## Plpp5, Phospholipid phosphatase 5, Mus musculus

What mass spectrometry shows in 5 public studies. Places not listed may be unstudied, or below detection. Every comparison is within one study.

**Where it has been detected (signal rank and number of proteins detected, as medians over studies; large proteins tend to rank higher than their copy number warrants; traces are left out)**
- pancreatic islets	#3000 of 8400 (3 studies, 3000 to 4400)
- MIN6 cells	#3100 of 8300 (1 study)

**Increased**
- EpCAM+ colonic epithelial cells sorted from distal colon of C57BL/6 mice; wild-type C. rodentium-attached cells (6 dpi) vs uninfected: 1.9× (n=3)
- EpCAM+ colonic epithelial cells sorted from distal colon of C57BL/6 mice; CRM12 C. rodentium-attached cells (6 dpi) vs uninfected: 1.6× (n=3)

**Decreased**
- pancreatic islets of female mice; beta-cell Vps41 knockout vs floxed control: 1.9× (n=3)